Pseudomonas putida Ribosomal RNA large subunit methyltransferase G (rlmG)

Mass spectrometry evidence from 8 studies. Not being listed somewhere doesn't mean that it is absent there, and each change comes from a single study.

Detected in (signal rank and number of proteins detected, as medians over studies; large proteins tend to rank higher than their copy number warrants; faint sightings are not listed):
* cultured cells | #1400 of 2100 (8 studies, middle half 1300 to 1500)

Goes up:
* engineered Pseudomonas putida KT2440 strain grown in M9 minimal medium | p-coumarate added to D-alanine and L-malate vs D-alanine and L-malate alone | 2.9× (n=3)

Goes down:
* Pseudomonas putida KT2440 CRISPRi strains engineered for isoprenol production | CRISPRi PP_0368+PP_0751+PP_0812 vs control strain | 1.7× (n=3)
* Pseudomonas putida KT2440 CRISPRi strains engineered for isoprenol production | CRISPRi PP_0368+PP_0812+PP_0813+PP_0815 vs control strain | 1.7× (n=3)
* Pseudomonas putida KT2440 CRISPRi strains engineered for isoprenol production | CRISPRi PP_0368+PP_0812+PP_0814 vs control strain | 1.7× (n=3)
* Pseudomonas putida KT2440 CRISPRi strains engineered for isoprenol production | CRISPRi PP_0368+PP_0812+PP_0815+PP_2136 vs control strain | 1.6× (n=3)
* Pseudomonas putida KT2440 CRISPRi strains engineered for isoprenol production | CRISPRi PP_0812+PP_0813+PP_1317 vs control strain | 1.7× (n=3)